Cavia porcellus AFP-like domain-containing protein (NANS) [H0UVW8]

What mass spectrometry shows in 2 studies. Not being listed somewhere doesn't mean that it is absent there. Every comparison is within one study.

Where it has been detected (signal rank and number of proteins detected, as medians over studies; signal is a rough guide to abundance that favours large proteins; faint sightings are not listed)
* retina — #710 of 6600 (1 study)
* choroid — #1400 of 6700 (1 study)
* sclera — #1400 of 6100 (1 study)
* cochlea — #750 of 1300 (1 study)